Title: Toxoplasma gondii TGGT1_262920 – trypsin domain-containing protein

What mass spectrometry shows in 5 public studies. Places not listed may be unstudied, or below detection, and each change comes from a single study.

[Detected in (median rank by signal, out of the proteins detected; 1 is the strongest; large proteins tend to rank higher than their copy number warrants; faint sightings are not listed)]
  tachyzoites: no. 340 of 4400 (3 studies, 270 to 690)
  cultured cells: no. 510 of 2600 (1 study)

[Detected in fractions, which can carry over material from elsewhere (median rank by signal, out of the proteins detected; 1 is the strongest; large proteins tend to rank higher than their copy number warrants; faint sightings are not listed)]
  tachyzoites, cytoskeleton: no. 200 of 980 (1 study)